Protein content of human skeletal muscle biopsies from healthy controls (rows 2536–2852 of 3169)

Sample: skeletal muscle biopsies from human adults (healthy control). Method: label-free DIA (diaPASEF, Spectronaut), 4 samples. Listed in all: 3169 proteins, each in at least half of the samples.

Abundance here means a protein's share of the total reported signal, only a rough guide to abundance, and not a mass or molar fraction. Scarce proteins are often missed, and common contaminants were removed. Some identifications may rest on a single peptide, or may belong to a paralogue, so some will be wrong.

• CD81, CD81 antigen | 3.1 ppm
• TAX1BP3, Tax1-binding protein 3 | 3.1 ppm
• MPZ, Myelin protein P0 | 3.1 ppm
• SETD3, Actin-histidine N-methyltransferase | 3.1 ppm
• PPP6R3, Serine/threonine-protein phosphatase 6 regulatory subunit 3 | 3.1 ppm
• PPP2R3A, Serine/threonine-protein phosphatase 2A regulatory subunit B'' subunit alpha | 3.1 ppm
• PTRH2, Peptidyl-tRNA hydrolase 2, mitochondrial | 3.1 ppm
• TXNL4A, Thioredoxin-like protein 4A | 3 ppm
• LRRC57, Leucine-rich repeat-containing protein 57 | 3 ppm
• SNRPD1, Small nuclear ribonucleoprotein Sm D1 | 3 ppm
• GSPT2, Eukaryotic peptide chain release factor GTP-binding subunit ERF3B | 3 ppm
• FASN, Fatty acid synthase | 3 ppm
• SCAMP3, Secretory carrier-associated membrane protein 3 | 3 ppm
• CTNND1, Catenin delta-1 | 3 ppm
• ANO10, Anoctamin-10 | 3 ppm
• PALM2AKAP2, PALM2-AKAP2 fusion protein | 3 ppm
• AIF1, Allograft inflammatory factor 1 | 3 ppm
• EXOC4, Exocyst complex component 4 | 3 ppm
• GNAQ, Guanine nucleotide-binding protein G(q) subunit alpha | 3 ppm
• LANCL2, LanC-like protein 2 | 3 ppm
• FGL2, Fibroleukin | 3 ppm
• CASP3, Caspase-3 | 3 ppm
• SMAP, Small acidic protein | 3 ppm
• CPOX, Oxygen-dependent coproporphyrinogen-III oxidase, mitochondrial | 3 ppm
• ACOT2, Acyl-coenzyme A thioesterase 2, mitochondrial | 3 ppm
• TMSB10, Thymosin beta-10 | 3 ppm
• COMP, Cartilage oligomeric matrix protein | 2.9 ppm
• LAMP1, Lysosome-associated membrane glycoprotein 1 | 2.9 ppm
• DFFA, DNA fragmentation factor subunit alpha | 2.9 ppm
• RAP2C, Ras-related protein Rap-2c | 2.9 ppm
• VKORC1L1, Vitamin K epoxide reductase complex subunit 1-like protein 1 | 2.9 ppm
• AKR1C2, Aldo-keto reductase family 1 member C2 | 2.9 ppm
• CNN2, Calponin-2 | 2.9 ppm
• TRA2B, Transformer-2 protein homolog beta | 2.9 ppm
• TPD52L1, Tumor protein D53 | 2.9 ppm
• SNX9, Sorting nexin-9 | 2.9 ppm
• TATDN1, Deoxyribonuclease TATDN1 | 2.9 ppm
• JCHAIN, Immunoglobulin J chain | 2.9 ppm
• C1QB, Complement C1q subcomponent subunit B | 2.9 ppm
• IQGAP2, Ras GTPase-activating-like protein IQGAP2 | 2.9 ppm
• IGLV7-46/IGLV7-43, Immunoglobulin lambda variable 7-46 | 2.9 ppm
• HYI, Putative hydroxypyruvate isomerase | 2.9 ppm
• TJP1, Tight junction protein 1 | 2.9 ppm
• MAPK1IP1L, MAPK-interacting and spindle-stabilizing protein-like | 2.9 ppm
• PCM1, Pericentriolar material 1 protein | 2.9 ppm
• BCL2, Apoptosis regulator Bcl-2 | 2.9 ppm
• REXO2, Oligoribonuclease, mitochondrial | 2.8 ppm
• IGKV1-27/IGKV1-8/IGKV1-9, Immunoglobulin kappa variable 1-27 | 2.8 ppm
• GOSR2, Golgi SNAP receptor complex member 2 | 2.8 ppm
• RRAS2, Ras-related protein R-Ras2 | 2.8 ppm
• CD55, Complement decay-accelerating factor | 2.8 ppm
• MRC2, C-type mannose receptor 2 | 2.8 ppm
• PPL, Periplakin | 2.8 ppm
• DNAJB2, DnaJ homolog subfamily B member 2 | 2.8 ppm
• POLR2I, DNA-directed RNA polymerase II subunit RPB9 | 2.8 ppm
• OVCA2, Esterase OVCA2 | 2.8 ppm
• TIMM23/TIMM23B, Mitochondrial import inner membrane translocase subunit Tim23 | 2.8 ppm
• SURF4, Surfeit locus protein 4 | 2.8 ppm
• CSNK2A2, Casein kinase II subunit alpha' | 2.8 ppm
• PML, Protein PML | 2.8 ppm
• GSTM4, Glutathione S-transferase Mu 4 | 2.8 ppm
• CMAS, N-acylneuraminate cytidylyltransferase | 2.8 ppm
• THAP4, Peroxynitrite isomerase THAP4 | 2.8 ppm
• XPO7, Exportin-7 | 2.8 ppm
• PRRC1, Protein PRRC1 | 2.8 ppm
• ATP6V1C1, V-type proton ATPase subunit C 1 | 2.7 ppm
• NCKAP1L/NCKAP1, Nck-associated protein 1-like | 2.7 ppm
• ATP6V1D, V-type proton ATPase subunit D | 2.7 ppm
• PREPL, Prolyl endopeptidase-like | 2.7 ppm
• IPO4, Importin-4 | 2.7 ppm
• VWA8, von Willebrand factor A domain-containing protein 8 | 2.7 ppm
• HYCC1, Hyccin | 2.7 ppm
• RPIA, Ribose-5-phosphate isomerase | 2.7 ppm
• SELENOO, Protein adenylyltransferase SelO, mitochondrial | 2.7 ppm
• VAMP3, Vesicle-associated membrane protein 3 | 2.7 ppm
• RBFOX1, RNA binding protein fox-1 homolog 1 | 2.7 ppm
• MICOS10, MICOS complex subunit MIC10 | 2.7 ppm
• CLIC2, Chloride intracellular channel protein 2 | 2.7 ppm
• HSPA12A, Heat shock 70 kDa protein 12A | 2.7 ppm
• UACA, Uveal autoantigen with coiled-coil domains and ankyrin repeats | 2.7 ppm
• RBP1, Retinol-binding protein 1 | 2.7 ppm
• RPL37A, Large ribosomal subunit protein eL43 | 2.7 ppm
• EPB41L3, Band 4.1-like protein 3 | 2.7 ppm
• MOCS2, Molybdopterin synthase catalytic subunit | 2.7 ppm
• MRPL2, Large ribosomal subunit protein uL2m | 2.7 ppm
• FXR2, RNA-binding protein FXR2 | 2.6 ppm
• ABCB10, ATP-binding cassette sub-family B member 10, mitochondrial | 2.6 ppm
• ACTR10, Actin-related protein 10 | 2.6 ppm
• UFC1, Ubiquitin-fold modifier-conjugating enzyme 1 | 2.6 ppm
• OXSM, 3-oxoacyl-[acyl-carrier-protein] synthase, mitochondrial | 2.6 ppm
• RYR1, Ryanodine receptor 1 | 2.6 ppm
• STAB1, Stabilin-1 | 2.6 ppm
• ASB2, Ankyrin repeat and SOCS box protein 2 | 2.6 ppm
• NUP98, Nuclear pore complex protein Nup98-Nup96 | 2.6 ppm
• MRPL44, Large ribosomal subunit protein mL44 | 2.6 ppm
• PPP1CC, Serine/threonine-protein phosphatase PP1-gamma catalytic subunit | 2.6 ppm
• IGKV1-6/IGKV1-12/IGKV1-39/…, Immunoglobulin kappa variable 1-6 | 2.6 ppm
• PTPRC, Receptor-type tyrosine-protein phosphatase C | 2.6 ppm
• TRPT1, tRNA 2'-phosphotransferase 1 | 2.6 ppm
• CPTP, Ceramide-1-phosphate transfer protein | 2.6 ppm
• PGM2L1, Glucose 1,6-bisphosphate synthase | 2.6 ppm
• NUBPL, Iron-sulfur cluster transfer protein NUBPL | 2.6 ppm
• BCKDK, Branched-chain alpha-ketoacid dehydrogenase kinase | 2.6 ppm
• SLC25A42, Mitochondrial coenzyme A transporter SLC25A42 | 2.6 ppm
• AGFG1, Arf-GAP domain and FG repeat-containing protein 1 | 2.6 ppm
• SMARCA2, Probable global transcription activator SNF2L2 | 2.6 ppm
• IGKV1D-13/IGKV1-13, Immunoglobulin kappa variable 1D-13 | 2.5 ppm
• IPO9, Importin-9 | 2.5 ppm
• RETSAT, All-trans-retinol 13,14-reductase | 2.5 ppm
• DPY30, Protein dpy-30 homolog | 2.5 ppm
• UBXN4, UBX domain-containing protein 4 | 2.5 ppm
• NUBP1, Cytosolic Fe-S cluster assembly factor NUBP1 | 2.5 ppm
• YES1, Tyrosine-protein kinase Yes | 2.5 ppm
• RAB23, Ras-related protein Rab-23 | 2.5 ppm
• PLCL1, Inactive phospholipase C-like protein 1 | 2.5 ppm
• KCNJ11, ATP-sensitive inward rectifier potassium channel 11 | 2.5 ppm
• WASHC2C/WASHC2A, WASH complex subunit 2C | 2.5 ppm
• TNFAIP2, Tumor necrosis factor alpha-induced protein 2 | 2.5 ppm
• CCDC43, Coiled-coil domain-containing protein 43 | 2.5 ppm
• ABCB7, Iron-sulfur clusters transporter ABCB7, mitochondrial | 2.5 ppm
• LTF, Lactotransferrin | 2.4 ppm
• TAP1, Antigen peptide transporter 1 | 2.4 ppm
• BZW1, eIF5-mimic protein 2 | 2.4 ppm
• NCK2, Cytoplasmic protein NCK2 | 2.4 ppm
• PHYKPL, 5-phosphohydroxy-L-lysine phospho-lyase | 2.4 ppm
• ELMO1/ELMO2, Engulfment and cell motility protein 1 | 2.4 ppm
• NEGR1, Neuronal growth regulator 1 | 2.4 ppm
• GMFB, Glia maturation factor beta | 2.4 ppm
• PFKFB1, 6-phosphofructo-2-kinase/fructose-2,6-bisphosphatase 1 | 2.4 ppm
• ANOS1, Anosmin-1 | 2.4 ppm
• TAP2, Antigen peptide transporter 2 | 2.4 ppm
• CNBP, CCHC-type zinc finger nucleic acid binding protein | 2.4 ppm
• WDR44, WD repeat-containing protein 44 | 2.4 ppm
• PODN, Podocan | 2.4 ppm
• OLFML3, Olfactomedin-like protein 3 | 2.3 ppm
• PLTP, Phospholipid transfer protein | 2.3 ppm
• COMMD3, COMM domain-containing protein 3 | 2.3 ppm
• PSIP1, PC4 and SFRS1-interacting protein | 2.3 ppm
• C8G, Complement component C8 gamma chain | 2.3 ppm
• ILVBL, 2-hydroxyacyl-CoA lyase 2 | 2.3 ppm
• ICAM1, Intercellular adhesion molecule 1 | 2.3 ppm
• DMAC1, Distal membrane-arm assembly complex protein 1 | 2.3 ppm
• ERLIN1, Erlin-1 | 2.3 ppm
• TTLL12, Tubulin--tyrosine ligase-like protein 12 | 2.3 ppm
• UBQLN2, Ubiquilin-2 | 2.3 ppm
• SAE1, SUMO-activating enzyme subunit 1 | 2.3 ppm
• DDX42, ATP-dependent RNA helicase DDX42 | 2.3 ppm
• IGKV2D-24/IGKV2-24, Probable non-functional immunoglobulin kappa variable 2D-24 | 2.3 ppm
• FKBP8, Peptidyl-prolyl cis-trans isomerase FKBP8 | 2.3 ppm
• LSM6, U6 snRNA-associated Sm-like protein LSm6 | 2.3 ppm
• RPEL1/RPE, Ribulose-phosphate 3-epimerase-like protein 1 | 2.3 ppm
• CTSL, Procathepsin L | 2.3 ppm
• NSDHL, Sterol-4-alpha-carboxylate 3-dehydrogenase, decarboxylating | 2.3 ppm
• RNF114, E3 ubiquitin-protein ligase RNF114 | 2.3 ppm
• LSM1, U6 snRNA-associated Sm-like protein LSm1 | 2.3 ppm
• C6, Complement component C6 | 2.3 ppm
• CDIPT, CDP-diacylglycerol--inositol 3-phosphatidyltransferase | 2.3 ppm
• PI16, Peptidase inhibitor 16 | 2.3 ppm
• NFS1, Cysteine desulfurase | 2.3 ppm
• TMEM256, Transmembrane protein 256 | 2.3 ppm
• LSM2, U6 snRNA-associated Sm-like protein LSm2 | 2.2 ppm
• SLC44A2, Choline transporter-like protein 2 | 2.2 ppm
• TRA2A, Transformer-2 protein homolog alpha | 2.2 ppm
• HTRA2, Serine protease HTRA2, mitochondrial | 2.2 ppm
• PDE4D, 3',5'-cyclic-AMP phosphodiesterase 4D | 2.2 ppm
• BORCS7, BLOC-1-related complex subunit 7 | 2.2 ppm
• PCMTD1, Protein-L-isoaspartate O-methyltransferase domain-containing protein 1 | 2.2 ppm
• NUDT2, Bis(5'-nucleosyl)-tetraphosphatase [asymmetrical] | 2.2 ppm
• SNX18, Sorting nexin-18 | 2.2 ppm
• GBF1, Golgi-specific brefeldin A-resistance guanine nucleotide exchange factor 1 | 2.2 ppm
• CES1, Liver carboxylesterase 1 | 2.2 ppm
• NSUN2, RNA cytosine C(5)-methyltransferase NSUN2 | 2.2 ppm
• SHOC2, Leucine-rich repeat protein SHOC-2 | 2.2 ppm
• COPG2, Coatomer subunit gamma-2 | 2.2 ppm
• DTD1, D-aminoacyl-tRNA deacylase 1 | 2.2 ppm
• LYST, Lysosomal-trafficking regulator | 2.2 ppm
• RHOC, Rho-related GTP-binding protein RhoC | 2.1 ppm
• ACIN1, Apoptotic chromatin condensation inducer in the nucleus | 2.1 ppm
• ACBD3, Golgi resident protein GCP60 | 2.1 ppm
• NASP, Nuclear autoantigenic sperm protein | 2.1 ppm
• BCCIP, BRCA2 and CDKN1A-interacting protein | 2.1 ppm
• LIN7A/LIN7C, Protein lin-7 homolog A | 2.1 ppm
• DIP2C, Disco-interacting protein 2 homolog C | 2.1 ppm
• RBBP4, Histone-binding protein RBBP4 | 2.1 ppm
• TGFB1I1, Transforming growth factor beta-1-induced transcript 1 protein | 2.1 ppm
• GNB2, Guanine nucleotide-binding protein G(I)/G(S)/G(T) subunit beta-2 | 2.1 ppm
• CIAO2A, Cytosolic iron-sulfur assembly component 2A | 2.1 ppm
• DDX46, Probable ATP-dependent RNA helicase DDX46 | 2.1 ppm
• NAA10, N-alpha-acetyltransferase 10 | 2.1 ppm
• NADK2, NAD kinase 2, mitochondrial | 2.1 ppm
• QNG1, Queuosine 5'-phosphate N-glycosylase/hydrolase | 2.1 ppm
• ALDH1A3, Retinaldehyde dehydrogenase 3 | 2.1 ppm
• ISYNA1, Inositol-3-phosphate synthase 1 | 2.1 ppm
• WDFY1, WD repeat and FYVE domain-containing protein 1 | 2.1 ppm
• PAK1, Serine/threonine-protein kinase PAK 1 | 2.1 ppm
• MKKS, Alternative protein MKKS | 2.1 ppm
• MTIF3, Translation initiation factor IF-3, mitochondrial | 2.1 ppm
• NFIC, Nuclear factor 1 C-type | 2.1 ppm
• IGKV3D-15, Immunoglobulin kappa variable 3D-15 | 2.1 ppm
• MYH16, Putative uncharacterized protein MYH16 | 2.1 ppm
• IGLV3-10, Immunoglobulin lambda variable 3-10 | 2.1 ppm
• SNCG, Gamma-synuclein | 2.1 ppm
• AUH, Methylglutaconyl-CoA hydratase, mitochondrial | 2.1 ppm
• POGLUT3, Protein O-glucosyltransferase 3 | 2.1 ppm
• DHX36, ATP-dependent DNA/RNA helicase DHX36 | 2.1 ppm
• EPM2AIP1, EPM2A-interacting protein 1 | 2 ppm
• PTK2, Focal adhesion kinase 1 | 2 ppm
• RRAGC/RRAGD, Ras-related GTP-binding protein C | 2 ppm
• C5, Complement C5 | 2 ppm
• USP10, Ubiquitin carboxyl-terminal hydrolase 10 | 2 ppm
• WARS2, Tryptophan--tRNA ligase, mitochondrial | 2 ppm
• ARMCX2, Armadillo repeat-containing X-linked protein 2 | 2 ppm
• OBSL1, Obscurin-like protein 1 | 2 ppm
• EXOC3, Exocyst complex component 3 | 2 ppm
• ARIH2, E3 ubiquitin-protein ligase ARIH2 | 2 ppm
• RPL35A, Large ribosomal subunit protein eL33 | 2 ppm
• KANK2, KN motif and ankyrin repeat domain-containing protein 2 | 2 ppm
• GNS, N-acetylglucosamine-6-sulfatase | 2 ppm
• NQO1, NAD(P)H dehydrogenase [quinone] 1 | 2 ppm
• F12, Coagulation factor XII | 2 ppm
• SRP72, Signal recognition particle subunit SRP72 | 2 ppm
• CCPG1, Cell cycle progression protein 1 | 2 ppm
• NUCKS1, Nuclear ubiquitous casein and cyclin-dependent kinase substrate 1 | 2 ppm
• CFI, Complement factor I | 2 ppm
• HIGD2A, HIG1 domain family member 2A, mitochondrial | 2 ppm
• MRPL57, Large ribosomal subunit protein mL63 | 2 ppm
• MMP2, 72 kDa type IV collagenase | 1.9 ppm
• EXOC2, Exocyst complex component 2 | 1.9 ppm
• SNRPA, U1 small nuclear ribonucleoprotein A | 1.9 ppm
• TAPT1, Transmembrane anterior posterior transformation protein 1 homolog | 1.9 ppm
• OTULIN, Ubiquitin thioesterase otulin | 1.9 ppm
• PDCL3, Phosducin-like protein 3 | 1.9 ppm
• DEFA1/DEFA3, Neutrophil defensin 1 | 1.9 ppm
• ABCB6, ATP-binding cassette sub-family B member 6 | 1.9 ppm
• PNN, Pinin | 1.9 ppm
• CASP7, Caspase-7 | 1.9 ppm
• DNAJC8, DnaJ homolog subfamily C member 8 | 1.9 ppm
• NCSTN, Nicastrin | 1.9 ppm
• TATDN3, Deoxyribonuclease TATDN3 | 1.9 ppm
• AHSP, Alpha-hemoglobin-stabilizing protein | 1.9 ppm
• AKT1S1, Proline-rich AKT1 substrate 1 | 1.9 ppm
• MTFP1, Mitochondrial fission process protein 1 | 1.9 ppm
• SH3GL1, Endophilin-A2 | 1.9 ppm
• SCRIB, Protein scribble homolog | 1.9 ppm
• NUP43, Nucleoporin Nup43 | 1.9 ppm
• ATPAF2, ATP synthase mitochondrial F1 complex assembly factor 2 | 1.9 ppm
• CDS2, Phosphatidate cytidylyltransferase 2 | 1.9 ppm
• NR3C1, Glucocorticoid receptor | 1.9 ppm
• WDR37, WD repeat-containing protein 37 | 1.9 ppm
• TP53RK, EKC/KEOPS complex subunit TP53RK | 1.9 ppm
• COX15, Heme A synthase COX15 | 1.9 ppm
• PRPF31, U4/U6 small nuclear ribonucleoprotein Prp31 | 1.9 ppm
• MAPK9, Mitogen-activated protein kinase 9 | 1.9 ppm
• MMAA, Methylmalonic aciduria type A protein, mitochondrial | 1.9 ppm
• UBE2K, Ubiquitin-conjugating enzyme E2 K | 1.9 ppm
• TNNI3, Troponin I, cardiac muscle | 1.9 ppm
• L3HYPDH, Trans-3-hydroxy-L-proline dehydratase | 1.9 ppm
• CRBN, Protein cereblon | 1.9 ppm
• SERPINA5, Plasma serine protease inhibitor | 1.9 ppm
• AHCYL1, S-adenosylhomocysteine hydrolase-like protein 1 | 1.9 ppm
• MRE11, Double-strand break repair protein MRE11 | 1.9 ppm
• NFKB1, Nuclear factor NF-kappa-B p105 subunit | 1.9 ppm
• CLASP1, CLIP-associating protein 1 | 1.8 ppm
• SLC20A2, Sodium-dependent phosphate transporter 2 | 1.8 ppm
• NUP37, Nucleoporin Nup37 | 1.8 ppm
• CRABP2, Cellular retinoic acid-binding protein 2 | 1.8 ppm
• ARL2, ADP-ribosylation factor-like protein 2 | 1.8 ppm
• PACS2, Phosphofurin acidic cluster sorting protein 2 | 1.8 ppm
• B3GLCT, Beta-1,3-glucosyltransferase | 1.8 ppm
• PTGDS, Prostaglandin-H2 D-isomerase | 1.8 ppm
• MRPL54, Large ribosomal subunit protein mL54 | 1.8 ppm
• KLC4, Kinesin light chain 4 | 1.8 ppm
• AQP1, Aquaporin-1 | 1.8 ppm
• OMA1, Metalloendopeptidase OMA1, mitochondrial | 1.8 ppm
• DHTKD1, 2-oxoadipate dehydrogenase complex component E1 | 1.8 ppm
• CYTH1, Cytohesin-1 | 1.8 ppm
• CARS2, Probable cysteine--tRNA ligase, mitochondrial | 1.8 ppm
• DPP9, Dipeptidyl peptidase 9 | 1.7 ppm
• PLXDC2, Plexin domain-containing protein 2 | 1.7 ppm
• TMBIM1, Protein lifeguard 3 | 1.7 ppm
• PRKACB, cAMP-dependent protein kinase catalytic subunit beta | 1.7 ppm
• KCMF1, E3 ubiquitin-protein ligase KCMF1 | 1.7 ppm
• MTOR, Serine/threonine-protein kinase mTOR | 1.7 ppm
• SLC29A1, Equilibrative nucleoside transporter 1 | 1.7 ppm
• MESD, LRP chaperone MESD | 1.7 ppm
• SRRT, Serrate RNA effector molecule homolog | 1.7 ppm
• SERINC1, Serine incorporator 1 | 1.7 ppm
• APOM, Apolipoprotein M | 1.7 ppm
• CCDC22, Coiled-coil domain-containing protein 22 | 1.7 ppm
• RNASE3, Eosinophil cationic protein | 1.7 ppm
• GPX7, Glutathione peroxidase 7 | 1.7 ppm
• CDC37L1, Hsp90 co-chaperone Cdc37-like 1 | 1.7 ppm
• PFAS, Phosphoribosylformylglycinamidine synthase | 1.7 ppm
• PC, Pyruvate carboxylase, mitochondrial | 1.7 ppm
• UBE2B, Ubiquitin-conjugating enzyme E2 B | 1.7 ppm
• SCAMP4, Secretory carrier-associated membrane protein 4 | 1.7 ppm
• CC2D1B, Coiled-coil and C2 domain-containing protein 1B | 1.7 ppm
• PHLDB1, Pleckstrin homology-like domain family B member 1 | 1.7 ppm
• MCFD2, Multiple coagulation factor deficiency protein 2 | 1.7 ppm
• GPAT3, Glycerol-3-phosphate acyltransferase 3 | 1.7 ppm
• RPS6KB1, Ribosomal protein S6 kinase beta-1 | 1.7 ppm
• FAM114A2, Protein FAM114A2 | 1.6 ppm
• RPA1, Replication protein A 70 kDa DNA-binding subunit | 1.6 ppm
• HCLS1, Hematopoietic lineage cell-specific protein | 1.6 ppm
• GHITM, Growth hormone-inducible transmembrane protein | 1.6 ppm
• FGGY, FGGY carbohydrate kinase domain-containing protein | 1.6 ppm
• SRRM2, Serine/arginine repetitive matrix protein 2 | 1.6 ppm
• PDCD10, Programmed cell death protein 10 | 1.6 ppm
• NUDT9, ADP-ribose pyrophosphatase, mitochondrial | 1.6 ppm
• NUP133, Nuclear pore complex protein Nup133 | 1.6 ppm
• TAB1, TGF-beta-activated kinase 1 and MAP3K7-binding protein 1 | 1.6 ppm
• SCO2, Protein SCO2 homolog, mitochondrial | 1.6 ppm
• AGTRAP, Type-1 angiotensin II receptor-associated protein | 1.6 ppm
• JMJD7, Bifunctional peptidase and (3S)-lysyl hydroxylase JMJD7 | 1.6 ppm
• CEBPB, CCAAT/enhancer-binding protein beta | 1.6 ppm
• MRI1, Methylthioribose-1-phosphate isomerase | 1.6 ppm
• MRPS35, Small ribosomal subunit protein mS35 | 1.6 ppm